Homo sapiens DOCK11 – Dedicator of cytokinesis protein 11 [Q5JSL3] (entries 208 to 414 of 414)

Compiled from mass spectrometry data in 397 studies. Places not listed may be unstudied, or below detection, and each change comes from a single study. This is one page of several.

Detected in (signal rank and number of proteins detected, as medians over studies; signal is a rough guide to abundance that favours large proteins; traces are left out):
  fibroblasts (Homo sapiens with Human betaherpesvirus 5) — #4000 of 6900 (1 study)
  kidney tubulointerstitium — #4000 of 6800 (1 study)
  neural progenitor cells — #4200 of 7500 (2 studies, 4200 to 4300)
  SW480 cells — #4200 of 7400 (2 studies, 3900 to 4600)
  pericytes (Homo sapiens with Human immunodeficiency virus 1 with Severe acute respiratory syndrome coronavirus 2) — #4000 of 6500 (1 study)
  dermal fibroblasts — #3800 of 6100 (4 studies, 3200 to 4200)
  colon — #3800 of 5800 (2 studies, 3200 to 4300)
  MDA-MB-231 cells — #4500 of 8200 (6 studies, 2700 to 6500)
  cancer-associated fibroblasts — #4100 of 6700 (2 studies, 3700 to 4500)
  SW620 cells — #4400 of 7900 (1 study)
  Flp-In T-REx 293 cells — #4600 of 8300 (1 study)
  prefrontal cortex — #4600 of 8500 (1 study)
  synovial fibroblasts — #3900 of 6000 (1 study)
  head and neck squamous cell carcinoma tumor — #4800 of 9200 (1 study)
  COR-L24 cells — #4700 of 8500 (1 study)
  articular chondrocytes — #4300 of 7200 (1 study)
  SK-N-BE(2) cells — #3800 of 5600 (1 study)
  A549 cells — #4500 of 7900 (6 studies, 2800 to 6100)
  2-cell embryo — #4000 of 6100 (1 study)
  NB1 cells — #4200 of 6700 (1 study)
  lung tumor — #4300 of 6600 (3 studies, 2400 to 4400)
  SaOS-2 cells — #4400 of 7000 (1 study)
  HMy2.C1R cells — #4700 of 7700 (1 study)
  MEL202 R625G-DEG cells — #4700 of 7900 (1 study)
  MOLT-4 cells — #4200 of 6100 (1 study)
  medulloblastoma — #4700 of 7700 (2 studies, 4000 to 5400)
  BT-474 cells — #4700 of 7700 (2 studies, 2900 to 6500)
  lymphoma cell lines — #5200 of 9100 (1 study)
  HAP1 cells — #4800 of 7600 (5 studies, 1300 to 5700)
  SK-MEL-28 cells — #5700 of 11000 (1 study)
  Ramos cells — #4500 of 6700 (2 studies, 4500 to 4600)
  trophectoderm-like cells — #5200 of 8600 (1 study)
  induced pluripotent stem cells — #5000 of 7900 (4 studies, 4400 to 5700)
  giant cell tumor of bone cells — #4800 of 7000 (1 study)
  OECM-1 cells — #4700 of 6700 (1 study)
  osteoblasts — #4800 of 7100 (1 study)
  SW1463 cells — #5400 of 8600 (1 study)
  HCT116 cells — #5500 of 9100 (2 studies, 4500 to 6500)
  metastatic pancreatic ductal adenocarcinoma tumor — #4800 of 7000 (1 study)
  Huh7 cells — #6000 of 10000 (2 studies, 5800 to 6100)
  1321N1 cells — #6200 of 11000 (1 study)
  NCI-H660 cells — #5800 of 9500 (1 study)
  medulloblastoma tumor — #5500 of 8300 (1 study)
  PC-3 cells — #5300 of 7900 (2 studies, 4400 to 6300)
  IMR-90 cells — #5200 of 7500 (1 study)
  LP-1 cells — #5400 of 8100 (1 study)
  LPS141 cells — #5700 of 8200 (1 study)
  LS180 cells — #7200 of 11000 (1 study)
  iPSC-derived cardiomyocytes — #7700 of 11000 (1 study)

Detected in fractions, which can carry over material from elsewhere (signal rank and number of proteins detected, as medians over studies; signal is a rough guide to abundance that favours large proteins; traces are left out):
  plasma cells, cell surface — #110 of 3500 (1 study)
  SUP-B15 cells, cell surface — #190 of 2300 (1 study)
  K562 cells, NP-40-soluble fraction — #610 of 5400 (1 study)
  TOM-1 cells, cell surface — #440 of 2300 (1 study)
  iPSC-derived cortical neurons, insoluble fraction — #530 of 3200 (1 study)
  adipocytes, mitochondria — #440 of 2000 (1 study)
  MOLM-14 cells, extracellular vesicles — #610 of 2800 (1 study)
  primary NK cells, extracellular vesicles — #500 of 1700 (1 study)
  KBM-7 cells, chromatin — #690 of 3200 (1 study)
  HEK293T cells, extracellular vesicles — #780 of 4200 (1 study)
  breast adipose tissue, extracellular vesicles — #580 of 2300 (1 study)
  fibroblasts, organelles (Homo sapiens with Murine respirovirus) — #1100 of 6700 (1 study)
  MIA PaCa-2 cells, membranes — #640 of 2300 (1 study)
  fibroblasts, organelles — #1100 of 6700 (1 study)
  LAPC-4 cells, extracellular vesicles — #1000 of 5600 (1 study)
  Jurkat cells, extracellular vesicles — #920 of 4100 (2 studies, 780 to 1100)
  metastatic melanoma tissue, extracellular vesicles — #1400 of 6000 (1 study)
  engineered vascular tissue, ECM-enriched extract (guanidine) — #1800 of 7800 (1 study)

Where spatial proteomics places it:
  actin cytoskeleton — HEK293 cells
  plasma membrane — iNeurons

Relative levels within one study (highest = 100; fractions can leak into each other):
  haematopoietic and lymphoid cancer cell lines 100, thyroid cancer cells 91, autonomic ganglia cancer cell lines 75, pleura cancer cell lines 54, down to esophagus cancer cell lines 22
  SK-BR-3 cells 100, BT-549 cells 51, HCC1187 cells 29, HCC1954 cells 24, down to MCF7 cells 16
  HCC1143 cells 100, MDA-MB-157 cells 87, BT-20 cells 74, T47D cells 54, down to MCF7 cells 23
  foreskin fibroblasts 100, embryoid bodies 55, induced pluripotent stem cells 27
  SUP-B15 cells cell surface 100, TOM-1 cells cell surface 35, SEM cells cell surface 14, BEL-1 cells cell surface 10, down to EBV B lymphoblastoid cells cell surface 1
  SET-2 cells 100, RS4;11 cells 71, ME-1 cells 59, U-937 cells 53, down to MM6 cells 6
  SUP-B15 cells 100, Kasumi-10 cells 83, COG-LL-394h cells 58, COG-LL-402h cells 50, down to RPMI-8402 cells 9
  SUP-B15 cells 100, Kasumi-10 cells 86, COG-LL-355h cells 78, TALL-104 cells 68, down to PF-382 cells 17
  COR-L24 cells 100, KYSE-270 cells 6
  SK-N-AS cells 100, Jurkat cells 24, HEK293T cells 20, CAL-33 cells 7
  HEK293T cells 100, RPE1 cells 33, U2OS cells 24, HCT116 cells 5
  K562 cells 100, NCI-H1975 cells 42, Jurkat cells 30, LPS141 cells 12, down to SK-MEL-2 cells 9
  MIA PaCa-2 cells 100, AsPC-1 cells 1, SW1990 cells 1, Panc 10.05 cells 1, down to PANC-1 cells 1
  K562 cells 100, Jurkat cells 99, HEK293 cells 88, GAMG cells 8, down to A549 cells 2
  MOLM-16 cells 100, K562 cells 47, NOMO-1 cells 26

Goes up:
  6 Gy irradiation (48 h) vs untreated, in PBRM1 knockout cells, in human 1BR3-hTERT immortalized fibroblasts: 1.5x (n=2)
  osteogenic induction for 14 days vs growth medium (day 0), mock control cells, in human ASC/TERT1 adipose-derived mesenchymal stem cells carrying an empty vector: 2x (n=3)
  osteogenic induction for 14 days vs growth medium (day 0), control shRNA cells, in human ASC/TERT1 adipose-derived mesenchymal stem cells carrying a control shRNA vector: 2.2x (n=3)
  day 25 vs day 0 of differentiation, in human cerebral organoids derived from stem cells: 1.4x (n=4)
  rosiglitazone vs solvent control, in adipocytes differentiated in culture from stromal vascular fraction cells of human subcutaneous adipose tissue: 3.3x (n=7)
  embryoid bodies vs iPSCs, in embryoid bodies differentiated from human hi12 iPSCs vs human hi12 induced pluripotent stem cells: 2x (n=3)
  gefitinib-resistant HCC827/GR vs parental HCC827, in human HCC827 lung adenocarcinoma cells: 2.3x (n=3)
  TSPAN2 overexpression vs CD63 overexpression, in extracellular vesicles from human HEK-293T cells: 1.7x (n=3)
  venetoclax-azacitidine resistant subline vs parental, in human HL-60 acute myeloid leukemia cells: 1.6x (n=4)
  replicative senescent vs proliferative, in NP-40-soluble fraction of human IMR90 lung fibroblasts: 1.7x (n=4)
  serum starvation (0.01% FBS, 1 day) vs complete medium, in proliferative early-passage human IMR90 lung fibroblasts: 1.6x (n=3)
  Ngn2-induced neurons (18 days) vs hiPSCs, in human hiPSC-derived Ngn2-induced neurons vs human hiPSCs: 13x (n=2)
  day 2 vs day 0 of neuronal differentiation, in H9 human embryonic stem cells differentiating into induced neurons by NGN2 induction: 1.6x (n=2)
  day 4 vs day 0 of neuronal differentiation, in H9 human embryonic stem cells differentiating into induced neurons by NGN2 induction: 2.4x (n=2)
  day 6 vs day 0 of neuronal differentiation, in H9 human embryonic stem cells differentiating into induced neurons by NGN2 induction: 3.4x (n=2)
  day 8 vs day 0 of neuronal differentiation, in H9 human embryonic stem cells differentiating into induced neurons by NGN2 induction: 2.7x (n=2); this study has 2 more such comparisons
  day 7 of neuronal induction vs undifferentiated iPSCs, in human iPSC-derived cells carrying doxycycline-inducible NGN2, cultured feeder-free: 4.8x (n=3)
  day 14 of neuronal induction vs undifferentiated iPSCs, in human iPSC-derived cells carrying doxycycline-inducible NGN2, cultured feeder-free: 5x (n=3)
  day 17 of differentiation vs day 0, in human induced pluripotent stem cells differentiated into keratinocytes in culture: 1.7x (n=5)
  day 3 of neuronal differentiation vs undifferentiated iPSCs, in human KOLF2.1J iPSCs differentiated into neurons in culture: 6.9x (n=5)
  day 7 of neuronal differentiation vs undifferentiated iPSCs, in human KOLF2.1J iPSCs differentiated into neurons in culture: 10x (n=5)
  day 10 of neuronal differentiation vs undifferentiated iPSCs, in human KOLF2.1J iPSCs differentiated into neurons in culture: 12x (n=5)
  day 14 of neuronal differentiation vs undifferentiated iPSCs, in human KOLF2.1J iPSCs differentiated into neurons in culture: 11x (n=5); this study has 2 more such comparisons
  day 5 vs day 3 of doxycycline-induced NGN3 differentiation, in human NGN3-inducible iPSC-derived neurons (NGN3m line) differentiated in culture: 3.1x (n=3)
  pitavastatin (24 h) vs DMSO, in LacZ-expressing cells, in chronically BRAF-inhibitor adapted human K029A melanoma cells: 1.3x (n=3)
  MYLIP knockdown vs non-targeting control, in lysosomes isolated by Lyso-IP from human K562 CRISPRi cells (total lysosomal extract): 1.6x (n=3)
  differentiation day 2 (48 h) vs proliferating myoblasts (day -1), in immortalized human KM155C25 skeletal muscle satellite cells: 1.4x (n=3)
  differentiation day 3 (72 h) vs proliferating myoblasts (day -1), in immortalized human KM155C25 skeletal muscle satellite cells: 1.3x (n=3)
  differentiation day 4 (96 h) vs proliferating myoblasts (day -1), in immortalized human KM155C25 skeletal muscle satellite cells: 1.3x (n=3)
  100 nM crenolanib vs DMSO control, in extracellular vesicles secreted by human MOLM-14 acute myeloid leukemia cells: 1.5x (n=3)
  10 nM crenolanib plus 50 nM HPI-1 vs DMSO control, in extracellular vesicles secreted by human MOLM-14 acute myeloid leukemia cells: 1.5x (n=3)
  IGF1 supplementation vs none, day 5 of differentiation, in primary human myotubes differentiated in culture from skeletal muscle myoblasts in serum-free medium: 1.7x (n=4)
  IGF1 supplementation vs none, day 7 of differentiation, in primary human myotubes differentiated in culture from skeletal muscle myoblasts in serum-free medium: 1.6x (n=4)
  IGF1 supplementation vs none, day 8 of differentiation, in primary human myotubes differentiated in culture from skeletal muscle myoblasts in serum-free medium: 1.5x (n=4)
  IGF1 supplementation vs none, day 9 of differentiation, in primary human myotubes differentiated in culture from skeletal muscle myoblasts in serum-free medium: 1.7x (n=4); this study has 3 more such comparisons
  rosiglitazone vs DMSO (4 days), in in vitro differentiated human SGBS adipocytes: 1.9x (n=4)
  10 µM TBBPS vs DMSO (4 days), in in vitro differentiated human SGBS adipocytes: 1.6x (n=4)
  rosiglitazone vs DMSO (8 days), in in vitro differentiated human SGBS adipocytes: 2.6x (n=3)
  10 µM TBBPS vs DMSO (8 days), in in vitro differentiated human SGBS adipocytes: 1.9x (n=4); this study has 2 more such comparisons
  periprosthetic joint infection vs non-infectious arthroplasty failure, in sonicate fluid from arthroplasty components removed at revision surgery from people: 2.9x (n=24)
  8 days vs 0 min of differentiation, in human pluripotent stem cells differentiating into cerebral organoids: 1.5x (n=4)

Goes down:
  gefitinib (48 h) vs untreated, both with control siRNA, in human A431 epidermoid carcinoma cells: 1.4x (n=3)
  adrenocortical tumour vs normal adrenal tissue, in adrenal gland tissue from children: 1.9x (n=32)
  EBV infection (2 days) vs uninfected, in primary B cells isolated from human peripheral blood and cultured: 1.8x (n=3)
  EBV infection (4 days) vs uninfected, in primary B cells isolated from human peripheral blood and cultured: 3x (n=3)
  EBV infection (7 days) vs uninfected, in primary B cells isolated from human peripheral blood and cultured: 3.5x (n=3)
  EBV infection (14 days) vs uninfected, in primary B cells isolated from human peripheral blood and cultured: 4.1x (n=3)
  EBV infection (28 days) vs uninfected, in primary B cells isolated from human peripheral blood and cultured: 4x (n=3)
  triple-negative breast tumor vs matched adjacent non-tumor tissue, in surgically resected breast tissue from patients with triple-negative breast cancer: 1.6x (n=9)
  12 h after BCR stimulation vs before stimulation, in primary chronic lymphocytic leukemia B cells from peripheral blood of patients, cultured ex vivo: 2.8x (n=6)
  24 h after BCR stimulation vs before stimulation, in primary chronic lymphocytic leukemia B cells from peripheral blood of patients, cultured ex vivo: 2x (n=6)
  48 h after BCR stimulation vs before stimulation, in primary chronic lymphocytic leukemia B cells from peripheral blood of patients, cultured ex vivo: 2.8x (n=6)
  96 h after BCR stimulation vs before stimulation, in primary chronic lymphocytic leukemia B cells from peripheral blood of patients, cultured ex vivo: 2.3x (n=6)
  hypoxia (1% O2, 1 week) vs normoxia (21% O2), in human HEK293 wild-type cells: 1.6x (n=3)
  chronic heat stress 39 °C for 4 days vs 37 °C, Hsp90α knockout, in human HEK293T cells: 1.7x (n=3)
  HCMV infection (72 h) vs mock, in wild-type cells, in human HFF-1 foreskin fibroblasts: 2.1x (n=4)
  iPSC 201B7 vs parental dermal fibroblasts, in human induced pluripotent stem cells 201B7 vs human dermal fibroblasts HDF1388 in culture: 1.7x (n=3)
  passage 0 vs day 17 of differentiation, in human induced pluripotent stem cells differentiated into keratinocytes in culture: 2.1x (n=5)
  CTL019 CAR-T cells (3 days) vs no CAR-T cells, non-targeting control, in human JeKo-1 mantle cell lymphoma cells with CRISPR activation: 1.7x (n=3)
  ATP6V1E1 knockdown vs non-targeting control, in lysosomes isolated by Lyso-IP from human K562 CRISPRi cells (total lysosomal extract): 1.5x (n=3)
  imatinib-resistant ImR vs parental K562, both drug-free, in human K562 chronic myeloid leukemia cells and their imatinib-resistant derivative ImR: 1.4x (n=4)
  M1 macrophages vs monocytes, in monocyte-derived myeloid cells from healthy human blood donors vs monocytes from healthy human blood donors: 1.8x (n=3)
  M2 macrophages vs monocytes, in monocyte-derived myeloid cells from healthy human blood donors vs monocytes from healthy human blood donors: 1.7x (n=3)
  CAF-induced MDSC vs immature dendritic cells, in monocyte-derived myeloid cells from healthy human blood donors: 1.7x (n=3)
  differentiated vs undifferentiated, wild type, in human SH-SY5Y neuroblastoma cells: 1.7x (n=3)
  TBXT-inhibiting DARPin D4 vs control DARPin E3_5, both with non-targeting sgRNA, in human UM-Chor1 chordoma cells expressing Cas9: 3.4x (n=3)
  TBXT-inhibiting DARPin D4 vs control DARPin E3_5, both with IGFBP3 knockout, in human UM-Chor1 chordoma cells expressing Cas9: 3.2x (n=3)

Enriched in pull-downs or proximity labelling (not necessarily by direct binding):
  nanoparticle set A enrichment vs no nanoparticles, in human cerebrospinal fluid peptides in the flow-through of mixed-mode anion exchange glycopeptide enrichment: quantified only in Nanoparticle A (n=2)
  nanoparticle set B enrichment vs no nanoparticles, in human cerebrospinal fluid peptides in the flow-through of mixed-mode anion exchange glycopeptide enrichment: quantified only in Nanoparticle B (n=2)
  TCL1A antibody pull-down vs IgG isotype control, in immunoprecipitates from human chronic lymphocytic leukemia cells vs immunoprecipitates from human B-cell lysates: 5.8x (n=3)
  IL-23alpha co-IP vs empty vector, both UV-irradiated, in co-immunoprecipitates from transfected human cells: 2.6x (n=3)
  PIH1D1 BioID vs EGFP BioID, with FBS, in streptavidin pull-downs of BioID-labelled proteins from human Flp-In T-REx 293 cells: quantified only in PIH1D1 FBS (n=3)
  IQGAP3 promoter region 1 DNA pull-down vs control pull-down, in biotinylated DNA pull-downs from nuclear extracts of human glioblastoma stem cells: quantified only in promoter region 1 (n=2)
  IQGAP3 promoter region 2 DNA pull-down vs control pull-down, in biotinylated DNA pull-downs from nuclear extracts of human glioblastoma stem cells: quantified only in promoter region 2 (n=2)
  anti-SSBP1 antibody vs control IgG, in antibody-guided proximity-labeling pull-downs from human HEK293T cells: quantified only in SSBP1 antibody (n=3)
  surface biotinylation pull-down vs non-biotinylated control, in KMT2A-rearranged B-cell precursor acute lymphoblastic leukemia patient-derived xenograft cells isolated from spleens of NSG mice: 3.3x (n=11)
  3D spheres enriched for cancer stem cells vs adherent 2D culture, in primary high-grade serous ovarian cancer cells derived from patient ascites and cultured ex vivo: 1.9x (n=10)

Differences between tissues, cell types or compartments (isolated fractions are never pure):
  nucleus vs cytosol, resting cells, in Homo sapiens CD4+ T cells: 2x higher (n=3)
  fibroblasts vs iPSCs, in Homo sapiens: 3.8x higher (n=3)
  foreskin fibroblasts vs H9 embryonic stem cells, in Homo sapiens: 1.4x higher (n=3)
  hepatic stellate cells vs hepatocytes, in Homo sapiens: quantified only in Stellate cells (n=3)
  neurites vs somata, wild-type ZNF804A, in Homo sapiens iPSC-derived cortical neurons: 2x higher (n=5)
  30,000 g pellet vs 10,000 g pellet, in extracellular vesicles from conditioned medium of human Jurkat cells: 1.5x higher (n=3)
  100,000 g pellet vs 10,000 g pellet, in extracellular vesicles from conditioned medium of human Jurkat cells: 1.8x higher (n=3)

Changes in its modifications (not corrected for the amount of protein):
  S12 phosphorylation (Q5JSL3): 2 µM rosiglitazone vs solvent control, in differentiated human SGBS adipocytes at day 12: 3.7x higher (n=4)
  S12 phosphorylation (Q5JSL3): differentiated adipocytes (solvent) vs preadipocytes, in differentiated human SGBS adipocytes at day 12 vs human SGBS preadipocytes: 9.7x higher (n=4)
  S12 phosphorylation (Q5JSL3): LB-100 (4 µM, 12 h) vs untreated, in human SW-480 colorectal adenocarcinoma cells: 3.3x higher (n=4)
  S1208 phosphorylation (Q5JSL3): MRTX1257 (24 h) vs DMSO, in human MIA PaCa-2 pancreatic cancer cells: 1.4x lower (n=4)
  S1214 phosphorylation (Q5JSL3): 30 min anti-IgM stimulation vs unstimulated, both with DMSO solvent, in human BL-2 Burkitt lymphoma cells: 1.9x higher (n=2)
  S1225 phosphorylation (Q5JSL3): 30 min anti-IgM stimulation vs unstimulated, both with DMSO solvent, in human BL-2 Burkitt lymphoma cells: 1.4x higher (n=2)
  S1237 phosphorylation (Q5JSL3): CRP-XL (10 µg/ml, 5 min) vs resting, in washed blood platelets from healthy adult volunteers: 1.5x higher (n=5)
  S1237 phosphorylation (Q5JSL3): MRTX1257 (24 h) vs DMSO, in human MIA PaCa-2 pancreatic cancer cells: 1.4x higher (n=4)
  S1237 phosphorylation (Q5JSL3): 2 µM rosiglitazone vs solvent control, in differentiated human SGBS adipocytes at day 12: 4.7x higher (n=4)
  S1237 phosphorylation (Q5JSL3): differentiated adipocytes (solvent) vs preadipocytes, in differentiated human SGBS adipocytes at day 12 vs human SGBS preadipocytes: quantified only in solvent (n=4)
  S1237 phosphorylation (Q5JSL3): SCF (8 min) vs untreated, in human skin-derived mast cells cultured from skin: 2.3x lower (n=3)
  S1237 phosphorylation (Q5JSL3): SCF (30 min) vs untreated, in human skin-derived mast cells cultured from skin: 3.2x lower (n=3)
  S1237 phosphorylation (Q5JSL3): SCF (8 min) vs untreated, in human skin-derived mast cells cultured from foreskin tissue: 2.3x lower (n=3)
  S1237 phosphorylation (Q5JSL3): SCF (30 min) vs untreated, in human skin-derived mast cells cultured from foreskin tissue: 3.2x lower (n=3)
  S1240 phosphorylation (Q5JSL3): SCF (30 min) vs untreated, in human skin-derived mast cells cultured from skin: 6.5x lower (n=3)
  S1240 phosphorylation (Q5JSL3): SCF (30 min) vs untreated, in human skin-derived mast cells cultured from foreskin tissue: 6.5x lower (n=3)
  S158 phosphorylation (Q5JSL3): MRTX1257 (24 h) vs DMSO, in human MIA PaCa-2 pancreatic cancer cells: 1.4x higher (n=4)
  S23 phosphorylation (Q5JSL3): 10% serum (10 min) vs untreated, in human cardiac myocytes (HCM) in culture: 1.9x higher (n=4)
  S295 phosphorylation (Q5JSL3): CRP-XL (10 µg/ml, 5 min) vs resting, in washed blood platelets from healthy adult volunteers: 1.3x lower (n=5)
  S296 phosphorylation (Q5JSL3): MRTX1257 (24 h) vs DMSO, in human MIA PaCa-2 pancreatic cancer cells: 1.5x higher (n=4)
  S306 phosphorylation (Q5JSL3): SCF (8 min) vs untreated, in human skin-derived mast cells cultured from skin: 15x lower (n=3)
  S31 phosphorylation (Q5JSL3): SCF (8 min) vs untreated, in human skin-derived mast cells cultured from skin: 2.5x higher (n=3)
  S31 phosphorylation (Q5JSL3): SCF (30 min) vs untreated, in human skin-derived mast cells cultured from skin: 3.3x higher (n=3)
  S31 phosphorylation (Q5JSL3): SCF (8 min) vs untreated, in human skin-derived mast cells cultured from foreskin tissue: 2.5x higher (n=3)
  S31 phosphorylation (Q5JSL3): SCF (30 min) vs untreated, in human skin-derived mast cells cultured from foreskin tissue: 3.3x higher (n=3)
  S440 phosphorylation (Q5JSL3): 2 µM rosiglitazone vs solvent control, in differentiated human SGBS adipocytes at day 12: quantified only in rosiglitazone (n=4)
  S440 phosphorylation (Q5JSL3): differentiated adipocytes (solvent) vs preadipocytes, in differentiated human SGBS adipocytes at day 12 vs human SGBS preadipocytes: quantified only in preadipocytes (n=4)
  T1352 phosphorylation (Q5JSL3): 10% serum (10 min) vs untreated, in human DLD-1 cells: 3.4x lower (n=4)
  T1352 phosphorylation (Q5JSL3): 2 µM rosiglitazone vs solvent control, in differentiated human SGBS adipocytes at day 12: 2.2x higher (n=4)
  T1352 phosphorylation (Q5JSL3): differentiated adipocytes (solvent) vs preadipocytes, in differentiated human SGBS adipocytes at day 12 vs human SGBS preadipocytes: 2.4x higher (n=4)
  T1352 phosphorylation (Q5JSL3): SCF (8 min) vs untreated, in human skin-derived mast cells cultured from skin: 1.7x lower (n=3)
  T1352 phosphorylation (Q5JSL3): SCF (30 min) vs untreated, in human skin-derived mast cells cultured from skin: 1.9x lower (n=3)
  T1352 phosphorylation (Q5JSL3): SCF (8 min) vs untreated, in human skin-derived mast cells cultured from foreskin tissue: 1.7x lower (n=3)
  T1352 phosphorylation (Q5JSL3): SCF (30 min) vs untreated, in human skin-derived mast cells cultured from foreskin tissue: 1.9x lower (n=3)
  Y1223 tyrosine phosphorylation (Q5JSL3): CSK inhibitor (120 min) vs DMSO, in human DOHH2 B-cell lymphoma cells: 1.9x lower (n=3)
  Y1223 tyrosine phosphorylation (Q5JSL3): 3-IB-PP1 (15 min) vs DMSO, in human TMD8 B-cell lymphoma cells expressing analog-sensitive CSK-T266G: 1.6x lower (n=2)
  Y1223 tyrosine phosphorylation (Q5JSL3): 3-IB-PP1 (120 min) vs DMSO, in human TMD8 B-cell lymphoma cells expressing analog-sensitive CSK-T266G: 2.7x lower (n=2)
  Y57 phosphorylation (Q5JSL3): imatinib-resistant ImR vs parental K562, both drug-free, in human K562 chronic myeloid leukemia cells and their imatinib-resistant derivative ImR: 2.7x lower (n=4)
  Y57 phosphorylation (Q5JSL3): imatinib vs untreated in K562, in human K562 chronic myeloid leukemia cells and their imatinib-resistant derivative ImR: 6.2x lower (n=4)